Phenylacetaldehyde

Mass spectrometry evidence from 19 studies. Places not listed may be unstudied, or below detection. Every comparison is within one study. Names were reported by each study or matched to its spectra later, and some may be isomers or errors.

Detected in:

• feces (Homo sapiens) [2 studies]
• urine (Homo sapiens) [2 studies]
• milk (Capra hircus) [1 study]
• larva (Danio rerio) [1 study]
• pancreas (Homo sapiens) [1 study]
• fibroblasts (Homo sapiens) [1 study]
• jejunum lumen (Homo sapiens) [1 study]
• BT-474 cells (Homo sapiens) [1 study]
• skeletal muscle (Mus musculus) [1 study]
• soft tissue sarcoma (Mus musculus) [1 study]
• liver (Mus musculus) [1 study]
• bone marrow-derived macrophages (Mus musculus) [1 study]
• cecal contents (Mus musculus) [1 study]
• cecal contents (Mus musculus with Eggerthella lenta) [1 study]
• large intestine contents (Mus musculus) [1 study]
• large intestine contents (Mus musculus with Eggerthella lenta) [1 study]
• small intestine contents (Mus musculus) [1 study]
• small intestine contents (Mus musculus with Eggerthella lenta) [1 study]
• blood serum (Mus musculus) [1 study]
• lung tumor-derived cell lines (Mus musculus) [1 study]
• cerebral cortex (Rattus norvegicus) [1 study]
• small intestine lumen (microbial community with Homo sapiens) [1 study]
• stool (microbial community with Homo sapiens) [1 study]

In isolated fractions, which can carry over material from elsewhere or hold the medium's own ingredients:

• cultured cells, culture medium (Eggerthella lenta) [1 study]

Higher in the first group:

• bone marrow-derived macrophages from mice, cultured with L929-conditioned medium | LPS priming and ATP stimulation vs untreated | 1.6× (n=4)
• brain cortex of rats | post-stroke depression model vs sham operation | 2.7× (n=6)

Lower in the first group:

• human HCT-116 colorectal cancer cells, aqueous-phase metabolite extract | anoxia (0.1% O2) vs normoxia (21% O2) | 4× (n=10)
• human HCT-116 colorectal cancer cells, aqueous-phase metabolite extract | anoxia (0.1% O2) vs hypoxia (2% O2) | 4.9× (n=10)